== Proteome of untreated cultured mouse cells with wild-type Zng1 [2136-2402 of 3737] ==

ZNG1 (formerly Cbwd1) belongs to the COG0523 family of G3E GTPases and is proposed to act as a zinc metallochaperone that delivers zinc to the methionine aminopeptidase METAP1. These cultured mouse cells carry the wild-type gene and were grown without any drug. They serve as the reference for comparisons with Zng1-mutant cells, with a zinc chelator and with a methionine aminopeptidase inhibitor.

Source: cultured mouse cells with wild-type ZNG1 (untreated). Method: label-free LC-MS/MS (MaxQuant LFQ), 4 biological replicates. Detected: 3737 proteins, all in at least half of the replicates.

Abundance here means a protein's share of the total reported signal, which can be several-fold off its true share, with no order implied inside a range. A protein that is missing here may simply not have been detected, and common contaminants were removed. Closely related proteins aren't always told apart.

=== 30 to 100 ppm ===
- Aamp
- Aar2
- Abhd6
- Acox1
- Actr10
- Afap1l2
- Ago2
- Aldh16a1
- Alg2
- Alg5
- Alkbh5
- Anapc5
- Ankle2
- Ap3b1
- Ap3d1
- Apobr
- App
- Arih1
- Armc6
- Atg3
- Bag3
- Bcl2l13
- Cat
- Cbfb
- Cc2d1b
- Ccdc134
- Ccnt1
- Cd2bp2
- Cdk4
- Cebpz
- Cetn2
- Chaf1a
- Chlsn
- Chmp2a
- Cks1b
- Clip1
- Clpx
- Cmas
- Cobl
- Cpsf2
- Creld1
- Creld2
- Crot
- Ctbp1
- Custos
- Cyp20a1
- Cyth2
- Dag1
- Dcaf7
- Dctn4
- Dcun1d1
- Ddx41
- Dera
- Dhcr7
- Dhrs4
- Dhx30
- Dock7
- Dph2
- Dtymk
- Ebna1bp2
- Eef1e1
- Efl1
- Eif2ak2
- Elp2
- Emc3
- Emg1
- Eml2
- Enpp4
- Exoc1
- Exosc1
- Fam162a
- Fam50a
- Fam91a1
- Fkbp15
- Fmr1
- Frg1
- Gapvd1
- Gcc2
- Gemin4
- Gipc1
- Gmppb
- Gna11
- Gnl2
- Gnpda1
- Golph3
- Golt1b
- Gosr1
- Gpx4
- Gsk3a
- Gtf2e2
- Hbs1l
- Hdac6
- Heatr5b
- Il1rn
- Il36a
- Itsn2
- Kdm1a
- Kif11
- Kif2a
- Lamb1
- Lmf2
- Lmnb2
- Lrrfip2
- Lsm14b
- Maoa
- Map1b
- Mbnl2
- Mcmbp
- Mdn1
- Med1
- Mettl16
- Mmut
- Mnat1
- Mob4
- Mogs
- Mre11
- Mrpl11
- Mrpl16
- Mrpl19
- Mrpl37
- Mrpl38
- Mrpl39
- Mrpl41
- Mrps27
- Mrps34
- Msi2
- Mtarc2
- Mtx2
- Mvb12a
- Mydgf
- Naa40
- Ndrg3
- Ndufa12
- Ndufa5
- Ndufb11
- Ndufb9
- Ndufs7
- Necap2
- Nek7
- Nhlrc2
- Nifk
- Nit2
- Noc4l
- Nol9
- Nop10
- Nop16
- Nptn
- Nubp1
- Nup37
- Nup58
- Nvl
- Opa1
- Paf1
- Paip1
- Pcid2
- Pclaf
- Pdcd11
- Pdhx
- Pfn2
- Pgap1
- Pgm2
- Pgp
- Phf5a
- Phpt1
- Pih1d1
- Pip4k2c
- Plod3
- Pmm1
- Pola1
- Pold1
- Polr1a
- Polr2a
- Ppp1r10
- Ppp4r3b
- Ppp6c
- Ppp6r1
- Ppp6r3
- Prim2
- Prmt3
- Prpf38a
- Psmg2
- Ptpn1
- Pum3
- Rab21
- Rab3gap1
- Racgap1
- Rad21
- Rad51
- Ralb
- Rbm12
- Rbm17
- Rbm38/Rbm24
- Rbms1
- Rfk
- Rhog
- Rnf114
- Rpf2
- Rpl36a
- Rps6ka1
- Rps6kb1
- S100a6
- Saal1
- Scaf11
- Scyl2
- Sigmar1
- Slc12a2
- Slc25a12
- Slc35a4
- Slc44a2
- Smad4
- Smap
- Smarcb1
- Smarcd2
- Sms
- Smyd5
- Snrpg
- Snx12
- Snx27
- Sri
- Srp9
- Ssbp1
- Sting1
- Stn1
- Strn
- Supt4h1b/Supt4h1a
- Supt6h
- Tacc2
- Tbcd
- Tbk1
- Tbl1x
- Tbl3
- Them6
- Thoc2
- Thoc6
- Tmem9
- Tmtc3
- Tmx2
- Tom1l1
- Tpx2
- Trappc5
- Trim32
- Trip6
- Trmt10a
- Ube2e1
- Ube2h
- Ube2s
- Ubl4a
- Ubl7
- Urb1
- Urod
- Usp19
- Utp18
- Vbp1
- Vps26b
- Vps36
- Wdr26
- Wdr3
- Wdr36
- Wdr6
- Wnk1
- Xab2
- Xpnpep3
- Xpot
- Xrcc4
- Yrdc
- Ythdf1
- Zwint